MACROH2A1 (Core histone macro-H2A), Canis lupus

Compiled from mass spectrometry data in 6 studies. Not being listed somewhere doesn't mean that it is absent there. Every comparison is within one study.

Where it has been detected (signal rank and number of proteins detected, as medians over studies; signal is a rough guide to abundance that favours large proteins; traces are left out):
endothelial colony-forming cells; #320 of 7200 (1 study)
MDCK cells (Canis lupus familiaris with Influenza A virus); #720 of 1300 (1 study)
SI-6 cells (Canis lupus familiaris with Influenza A virus); #780 of 1300 (1 study)

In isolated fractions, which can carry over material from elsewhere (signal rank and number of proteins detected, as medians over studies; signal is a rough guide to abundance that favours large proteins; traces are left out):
dog uterine stromal cells, extracellular vesicles; #120 of 2200 (1 study)
MDCK cells, extracellular vesicles; #120 of 680 (2 studies)
distal colon, mucus; #620 of 3600 (1 study)
proximal colon, mucus; #620 of 3200 (1 study)
jejunum, mucus; #690 of 3500 (1 study)
ileum, mucus; #750 of 3100 (1 study)
duodenum, mucus; #940 of 3300 (1 study)